Title: Rattus norvegicus Gcdh – Glutaryl-CoA dehydrogenase, mitochondrial

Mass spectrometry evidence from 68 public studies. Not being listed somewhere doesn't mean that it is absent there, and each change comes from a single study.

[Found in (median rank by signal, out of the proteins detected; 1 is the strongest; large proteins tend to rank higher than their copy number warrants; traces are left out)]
kidney — no. 300 of 6200 (4 studies, 210 to 480)
kidney tubules — no. 290 of 5900 (1 study)
liver — no. 260 of 3500 (9 studies, middle half 230 to 290)
glomerulus — no. 480 of 6200 (1 study)
right ventricle — no. 500 of 5300 (1 study)
left ventricle — no. 520 of 5400 (1 study)
prostate — no. 540 of 3900 (1 study)
heart — no. 650 of 4200 (9 studies, middle half 470 to 660)
right atrium — no. 770 of 5700 (1 study)
left atrium — no. 780 of 5600 (1 study)
primary hepatocytes — no. 510 of 2200 (1 study)
heart left ventricle — no. 710 of 3300 (4 studies, 550 to 1200)
submandibular gland — no. 850 of 4700 (1 study)
atrial cardiomyocytes — no. 860 of 4400 (1 study)
cerebellar white matter — no. 1200 of 4900 (1 study)
brain — no. 1200 of 3600 (4 studies, 660 to 1500)
bone marrow mesenchymal stromal cells — no. 1800 of 7300 (1 study)
trigeminal ganglion — no. 1500 of 4800 (1 study)
cerebellum molecular layer — no. 1600 of 5100 (1 study)
frontal cortex — no. 1800 of 5800 (2 studies, 1700 to 1900)
skeletal muscle — no. 1400 of 3400 (1 study)
ovary — no. 1200 of 2400 (1 study)
R28 cells — no. 1600 of 4200 (1 study)
cardiomyocytes — no. 1700 of 4200 (2 studies, 1400 to 1900)
lung — no. 2300 of 7600 (2 studies, 2200 to 2500)
medial amygdala — no. 1800 of 4500 (1 study)
medial prefrontal cortex — no. 1900 of 4500 (1 study)
cochlea — no. 1300 of 2000 (1 study)
INS-1 cells — no. 2000 of 5000 (1 study)
Sertoli cells — no. 1900 of 4400 (1 study)
hippocampus — no. 2000 of 4600 (8 studies, middle half 1900 to 2300)
spinal cord — no. 2500 of 6700 (2 studies, 1100 to 3800)
NR8383 cells — no. 2400 of 6000 (1 study)
testis — no. 2100 of 4400 (2 studies, 1500 to 2600)
INS-1E cells — no. 3500 of 10000 (1 study)
neocortex — no. 2100 of 3300 (1 study)
neurointermediate lobe of pituitary — no. 3100 of 7400 (2 studies, 2000 to 4300)
nucleus accumbens — no. 3000 of 5900 (2 studies, 2800 to 3100)
heart primordium — no. 3600 of 7200 (1 study)
cerebral cortex — no. 2700 of 3900 (1 study)
primitive heart tube — no. 3700 of 7100 (1 study)
cultured neuronal cells — no. 3900 of 6300 (1 study)

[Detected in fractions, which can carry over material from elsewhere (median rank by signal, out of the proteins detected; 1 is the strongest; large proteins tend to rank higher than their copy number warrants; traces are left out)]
outer renal cortex, depleted of abundant proteins — no. 420 of 1500 (1 study)
right ventricle, mitochondria — no. 670 of 2500 (1 study)
frontal cortex, synaptosomes — no. 1200 of 6700 (1 study)
INS-1E cells, membranes — no. 1600 of 9300 (1 study)
liver, microsomes — no. 1300 of 5400 (1 study)

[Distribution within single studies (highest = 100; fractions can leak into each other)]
right ventricle 100, left ventricle 82, left atrium 53, right atrium 49
kidney 100, skeletal muscle 11, lung 5, testis 5
kidney 100, liver 95, brain 18, testis 12
fractions of INS-1E cells: membranes 100, nucleus 53, whole 39

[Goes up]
3 days of differentiation vs undifferentiated myoblasts [membrane-enriched fraction of rat L6 myoblast cell line differentiated into myotubes]: 1.4-fold (n=3)

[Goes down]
angiotumoroid (tumor cells plus microvascular fragments) vs tumor cell spheroid [angiotumoroids of primary rat breast tumor cells co-cultured with adipose-derived microvascular fragments in low-attachment culture vs spheroids of primary rat breast tumor cells grown in low-attachment culture]: 1.6-fold (n=4)

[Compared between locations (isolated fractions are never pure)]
brain vs liver [Rattus norvegicus]: 5.2-fold lower (n=3)
membrane fraction vs total lysate [Rattus norvegicus INS-1E cells]: 2.1-fold higher (n=3)
tubules vs glomeruli, after ex vivo perifusion [Rattus norvegicus]: 2.5-fold higher (n=3)
left atrium vs left ventricle [heart tissue of rats]: 1.5-fold lower (n=3)
lung vs kidney [Rattus norvegicus]: 20-fold lower (n=4)
right atrium vs right ventricle [heart tissue of rats]: 2-fold lower (n=3)
leg muscle vs kidney [Rattus norvegicus]: 8.3-fold lower (n=4)
testis vs kidney [Rattus norvegicus]: 18-fold lower (n=4)
testis vs liver [Rattus norvegicus]: 7.9-fold lower (n=3)